**Coenzyme A synthase (COASY) in Equus caballus**

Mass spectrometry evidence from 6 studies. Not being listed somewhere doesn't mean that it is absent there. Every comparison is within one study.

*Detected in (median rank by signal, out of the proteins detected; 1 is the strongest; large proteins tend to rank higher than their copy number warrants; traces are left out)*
* deep digital flexor tendon: #810 of 3900 (1 study)
* superficial digital flexor tendon: #960 of 4600 (1 study)
* common digital extensor tendon: #950 of 3800 (1 study)
* left ventricle: #1400 of 4500 (1 study)
* right ventricle: #1500 of 4600 (1 study)
* right atrium: #1500 of 3900 (2 studies, 1500 to 1600)
* left atrium: #1500 of 3100 (3 studies, 650 to 1600)
* endometrium: #1300 of 2000 (1 study)
* articular cartilage: #2000 of 3000 (1 study)